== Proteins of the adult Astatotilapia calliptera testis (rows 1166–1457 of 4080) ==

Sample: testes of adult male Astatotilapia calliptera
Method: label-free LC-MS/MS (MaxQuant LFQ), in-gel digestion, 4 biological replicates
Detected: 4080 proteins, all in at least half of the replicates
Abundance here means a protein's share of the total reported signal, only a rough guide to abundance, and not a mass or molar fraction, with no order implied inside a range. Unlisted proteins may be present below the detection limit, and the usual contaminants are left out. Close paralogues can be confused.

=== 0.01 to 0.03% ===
Gene or accession	Name
acad8	acyl-CoA dehydrogenase family
actl6a	actin like 6A
adad2	adenosine deaminase domain-co
adal	adenosine deaminase like
adssl	adenylosuccinate synthetase is
aifm2	apoptosis inducing factor mito
aimp2	aminoacyl tRNA synthetase compl
ALDH18A1	delta-1-pyrroline-5-carboxyl
aldh1a2	aldehyde dehydrogenase 1 fami
aldh1l2	aldehyde dehydrogenase 1 fami
ankfy1	ankyrin repeat and FYVE domain
ano10a	anoctamin 10
anp32a	acidic (leucine-rich) nuclear p
anxa2b	annexin A2
anxa3b	annexin A3-like
ap1m1	adaptor related protein comple
ash1l	leucine rich repeat containing
asl	argininosuccinate lyase
asns	asparagine synthetase (glutamin
aspscr1	ASPSCR1 tether for SLC2A4, UBX
atg3	autophagy related 3
atg7	autophagy related 7
atp6v1e1a	ATPase H+ transporting V1 s
bmp6	bone morphogenetic protein 6
bsg	basigin
btf3l4	transcription factor BTF3 homol
cacna2d2a	calcium voltage-gated chan
cap2	cyclase associated actin cytos
capns1b	calpain small subunit 1-like
cat	catalase
cfap161	cilia and flagella associate
chmp2a	charged multivesicular body prot
clip1a	CAP-Gly domain containing li
cluha	clustered mitochondria homolo
cmbl	carboxymethylenebutenolidase hom
coasy	Coenzyme A synthase
col6a3	collagen, type VI, alpha 3
coq7	coenzyme Q7, hydroxylase
coq9	coenzyme Q9
cotl1	coactosin like F-actin binding pr
cox7a2l	cytochrome c oxidase subunit 7A
cpped1	calcineurin like phosphoester
crabp1a	cellular retinoic acid-bindin
cstf1	cleavage stimulation factor su
cstf3	cleavage stimulation factor sub
ctbp1	C-terminal-binding protein 1-l
dad1	defender against cell death 1
dctn3	dynactin subunit 3
DDAH1	dimethylarginine dimethylamino
ddx52	
decr1	2,4-dienoyl-CoA reductase 1
decr2	2,4-dienoyl-CoA reductase 2
dglucy	D-glutamate cyclase
dhps	deoxyhypusine synthase
dhrs4	dehydrogenase/reductase SDR fam
dhtkd1	dehydrogenase E1 and transketo
dhx15	DEAH-box helicase 15
dpysl2b	dihydropyrimidinase-related
dync1li2	dynein cytoplasmic 1 light i
DYNLT3	dynein light chain Tctex-typ
eea1	early endosome antigen 1
efhc1	EF-hand domain containing 1
eif1	eukaryotic translation initiation
eif3f	eukaryotic translation initiatio
eif4bb	eukaryotic translation initia
eif4e1c	eukaryotic translation initi
emc1	ER membrane protein complex sub
enpp6	ectonucleotide pyrophosphatase/p
ENSACLP00000004061.1	
ENSACLP00000004417.1	
ENSACLP00000004662.1	glutamate dehydrogenase 1
ENSACLP00000004723.1	beta-galactoside-binding lectin-like
ENSACLP00000005330.1	coagulation factor XI-like
ENSACLP00000011721.1	calponin-2-like
ENSACLP00000011926.1	rho GTPase-activating protein 1-like
ENSACLP00000012425.1	
ENSACLP00000013998.1	
ENSACLP00000014549.1	myosin, light chain 9b, regulatory
ENSACLP00000015200.1	elongin-B-like
ENSACLP00000015476.1	phosphoglycerate mutase 1-like
ENSACLP00000015935.1	
ENSACLP00000016790.1	ras-related protein Rap-1b
ENSACLP00000019377.1	dihydrolipoyllysine-residue succinyltransferase co
ENSACLP00000019382.1	alpha-2-macroglobulin-like
ENSACLP00000020292.1	
ENSACLP00000022682.1	
ENSACLP00000023507.1	cytochrome c oxidase subunit 7B, mitochondrial-l
ENSACLP00000023805.1	acid phosphatase 1
ENSACLP00000024557.1	proteasome assembly chaperone 1
ENSACLP00000025040.1	
ENSACLP00000027166.1	radixin
ENSACLP00000027344.1	alpha-2-macroglobulin-like
ENSACLP00000028771.1	ELAV-like protein 1
ENSACLP00000028940.1	calreticulin-like
ENSACLP00000030460.1	complement factor B-like
ENSACLP00000032958.1	actin-related protein 2/3 complex subunit 5-like
ENSACLP00000035221.1	
ENSACLP00000035368.1	von Willebrand factor A domain-containing prote
ENSACLP00000038633.1	retinol dehydrogenase 7-like
ENSACLP00000039154.1	emerin
ENSACLP00000041284.1	carbonyl reductase
EPB41L2	erythrocyte membrane protein
erap2	endoplasmic reticulum aminopep
ERMP1	endoplasmic reticulum metallop
ero1a	endoplasmic reticulum oxidoreduct
FAHD2A	fumarylacetoacetate hydrolase
farsa	phenylalanyl-tRNA synthetase su
fbln1	fibulin 1
ganc	glucosidase, alpha
GCA	grancalcin-like
gmppb	GDP-mannose pyrophosphorylase B
gne	glucosamine (UDP-N-acetyl)-2-epi
golga3	golgin A3
gorasp2	Golgi reassembly-stacking p
gpt2l	alanine aminotransferase 2-lik
gspt1l	eukaryotic peptide chain rele
gss	glutathione synthetase
hdac6	histone deacetylase 6
hdhd5	haloacid dehalogenase like hydr
hectd1	HECT domain E3 ubiquitin prot
hexb	hexosaminidase subunit beta
hmbsb	hydroxymethylbilane synthase
hnrnph1	heterogeneous nuclear ribonu
hnrnpk	heterogeneous nuclear ribonu
hsd11b1la	hydroxysteroid 11-beta-de
hyi	hydroxypyruvate isomerase (putat
idh3g	isocitrate dehydrogenase (NAD
ift74	intraflagellar transport 74
ipo7	importin 7
iqgap2	IQ motif containing GTPase ac
ist1	IST1 factor associated with ESC
itgb1b	integrin beta-1-like
khsrp	KH-type splicing regulatory prot
kyat3	kynurenine aminotransferase 3
lancl2	LanC like 2
lap3	leucine aminopeptidase 3
letm1	leucine zipper and EF-hand conta
LIMCH1	LIM and calponin homology domai
limd2	LIM domain containing 2
lims1	LIM and senescent cell antigen
lonp1	lon peptidase 1, mitochondrial
lrrc20	leucine rich repeat containin
lsm7	LSM7 homolog, U6 small nuclear RNA
man2c1	mannosidase alpha class 2C me
mapk1	mitogen-activated protein kin
mapk3	mitogen-activated protein kina
mat2ab	S-adenosylmethionine synthase
mat2b	methionine adenosyltransferase
mcamb	melanoma cell adhesion molecu
mcm5	minichromosome maintenance compl
mesd	mesoderm development LRP chaperon
mpi	mannose phosphate isomerase
mre11a	MRE11 homolog, double strand
mrps36	mitochondrial ribosomal prote
nap1l1	nucleosome assembly protein 1-
ncam1b	neural cell adhesion molecul
ndufa11	NADH:ubiquinone oxidoreduct
ndufa2	NADH:ubiquinone oxidoreductas
ndufa9a	NADH:ubiquinone oxidoreducta
NHLRC3	NHL repeat containing 3
nid1a	nidogen 1
nme7	NME/NM23 family member 7
nono	non-POU domain containing, octa
NQO2	N-ribosyldihydronicotinamide:quin
nsfb	vesicle-fusing ATPase-like
nsun2	NOP2/Sun RNA methyltransferas
nudt21	nudix hydrolase 21
nup214	nucleoporin 214
nup50	nucleoporin 50
nup58	nucleoporin 58
NUP62	nucleoporin 62
nup85	nucleoporin 85
ola1	obg-like ATPase 1
pacsin1b	protein kinase C and casein ki
pafah1b1a	platelet activating facto
papss1	3-phosphoadenosine 5-phosph
pdcd4a	programmed cell death protein
pdcd5	programmed cell death 5
pds5b	PDS5 cohesin associated facto
peli2	E3 ubiquitin-protein ligase pe
pitpnb	phosphatidylinositol transfer
plpbp	pyridoxal phosphate binding p
pmm2	phosphomannomutase 2-like
PNPT1	polyribonucleotide nucleotidy
pon1	serum paraoxonase/arylesterase
ppifa	peptidylprolyl isomerase F
ppm1aa	protein phosphatase, Mg2+/Mn
ppm1g	protein phosphatase, Mg2+/Mn2+
ppp3ccb	serine/threonine-protein phos
ppp6r2a	serine/threonine-protein phospha
ppp6r3	protein phosphatase 6 regulato
prkar1ab	protein kinase cAMP-depende
psmd4b	26S proteasome non-ATPase reg
psmd9	proteasome 26S subunit, non-A
ptgdsb.1	lipocalin-like
ptgr2	prostaglandin reductase 2
ptpn11a	protein tyrosine phosphatase
ptpn23a	protein tyrosine phosphatase
puf60a	poly-U binding splicing factor
rab14l	ras-related protein Rab-14
ralaa	ras-related protein Ral-A
rbb4l	histone-binding protein RBBP7
rbm8a	RNA binding motif protein 8A
rhot2	ras homolog family member T2
rnaset2	ribonuclease T2-like
ropn1l	rhophilin associated tail pro
rpa3	replication protein A3
rpe	ribulose-phosphate 3-epimerase
rpl27	ribosomal protein L27
rpl30	60S ribosomal protein L30
rpl5b	ribosomal protein L5
rplp1	ribosomal protein lateral sta
rps21	ribosomal protein S21
rraga	ras-related GTP-binding protei
rsu1	Ras suppressor protein 1
rtn1b	reticulon 1
scp2b	non-specific lipid-transfer pr
sdf2l1	stromal cell derived factor 2
selenow2b	selenoprotein W, 2a
sf1	splicing factor 1
sfxn3	sideroflexin-1-like
sgta	small glutamine rich tetratric
sh3glb1a	endophilin-B1-like
shmt2	serine hydroxymethyltransferase,
si:ch211-195e19.1	N-acetyltransfera
si:dkey-19e4.5	probable peptidyl-tRN
si:dkey-51e6.1	14 kDa phosphohistidine
skp1	S-phase kinase associated prot
snrnp200	small nuclear ribonucleopr
snrpg	small nuclear ribonucleoprote
snx12	sorting nexin 12
SNX2	sorting nexin 2
snx3	sorting nexin 3
SPAG9	C-Jun-amino-terminal kinase-int
spcs3	signal peptidase complex subun
ssr4	signal sequence receptor, delta
stoml2	stomatin like 2
surf4	surfeit 4
tagln3b	abhydrolase domain containing
tbc1d17	TBC1 domain family member 17
tbca	tubulin folding cofactor A
tbl2	transducin beta like 2
tdrd7a	tudor domain-containing prote
tfr1a	transferrin receptor protein 1
tgm2b	transglutaminase 2
thumpd3	THUMP domain containing 3
tmed3	transmembrane emp24 domain-cont
tmem214	transmembrane protein 214
tmem256	transmembrane protein 256
TMX3	thioredoxin related transmembran
tnpo2	transportin-2-like
tollip	toll interacting protein
tpd52	tumor protein D52
tpk1	thiamin pyrophosphokinase 1
trap1	TNF receptor associated protein
trip13	thyroid hormone receptor int
trmt112	tRNA methyltransferase subuni
trmt6	tRNA methyltransferase 6
trmt61a	tRNA methyltransferase 61A
tubgcp2	tubulin gamma complex associat
txndc12	thioredoxin domain containing
ublcp1	ubiquitin like domain contain
ugp2b	UDP-glucose pyrophosphorylase
umps	uridine monophosphate synthetas
UPF2	UPF2 regulator of nonsense medi
uqcrfs1	cytochrome b-c1 complex subunit
vbp1	prefoldin subunit 3-like
vta1	vesicle trafficking 1
wdr78	WD repeat-containing protein 7
wdr92	WD repeat domain 92
zgc:101858	3-oxoacyl-
zgc:56095	ferritin, middle subunit-li
zgc:56622	aldose reductase-like

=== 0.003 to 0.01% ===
Gene or accession	Protein name
c8b	complement C8 beta chain
cacybp	calcyclin binding protein
carm1	coactivator associated arginine
coro1cb	coronin, actin binding protei
cpox	oxygen-dependent coproporphyr
efhc2	EF-hand domain containing 2
ENSACLP00000000246.1	actin-related protein 3-like
ENSACLP00000027722.1	complement factor I
gltpb	glycolipid transfer protein-li
hnrpkl	heterogeneous nuclear ribonuc
mgst3b	microsomal glutathione S-transf
mtch2	mitochondrial carrier 2
ndufb7	NADH:ubiquinone oxidoreductase
ndufs5	NADH:ubiquinone oxidoreductase
pgm2l1	phosphoglucomutase 2 like 1
psmg2	proteasome assembly chaperone
SDHB	succinate dehydrogenase
ssr1	signal sequence receptor subunit
zgc:113054	uncharacterized LOC1130229